# Mus musculus Oser1, Oxidative stress-responsive serine-rich protein 1

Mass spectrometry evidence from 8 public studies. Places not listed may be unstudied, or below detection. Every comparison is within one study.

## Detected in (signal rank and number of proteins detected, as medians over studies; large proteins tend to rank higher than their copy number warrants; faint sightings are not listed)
late 1-cell embryo [#2800 of 5200 (2 studies, 2500 to 3100)]
late 2-cell embryo [#2900 of 5200 (2 studies, 2600 to 3100)]
MII oocytes [#3000 of 5200 (2 studies, 2900 to 3100)]

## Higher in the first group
mouse Hepa1-6 hepatoma cells; 6-AN/Cys@ZIF-8 (24 h) vs untreated: 2.1x (n=4)
oocytes isolated from mouse ovaries; postnatal day 5 vs day 2: quantified only in P5 (n=6)

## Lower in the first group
mouse oocytes and preimplantation embryos; 8-cell embryo vs 4-cell embryo: 1.5x (n=3)
oocyte-like cells (mini-oocytes) induced in culture from mouse embryonic stem cells vs fully grown oocytes collected from ovaries of mice; 4F mini-oocytes (day 21) vs in vivo fully grown oocytes: quantified only in In vivo oocytes (n=3)
oocyte-like cells (mini-oocytes) induced in culture from mouse embryonic stem cells vs fully grown oocytes collected from ovaries of mice; 8F mini-oocytes (day 21) vs in vivo fully grown oocytes: quantified only in In vivo oocytes (n=3)

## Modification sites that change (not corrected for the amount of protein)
S82 phosphorylation (Q9D722): mouse Ba/F3 pro-B cells expressing JAK2 V617F; Ybx1 shRNA knockdown vs non-targeting shRNA: 1.7x higher (n=4)
S82 and/or S84 phosphorylation (Q9D722): 3T3-L1 adipocytes differentiated in culture from fibroblasts; BCNU and auranofin (2 h) vs untreated, both without insulin: 1.7x higher (n=4)
S82 and/or S84 phosphorylation (Q9D722): mouse 3T3-L1 adipocytes differentiated in culture; chronic insulin vs untreated, both insulin-stimulated: 1.5x higher (n=4)
S84 phosphorylation (Q9D722): mouse Ba/F3 pro-B cells expressing JAK2 V617F; Ybx1 shRNA knockdown vs non-targeting shRNA: 1.6x higher (n=4)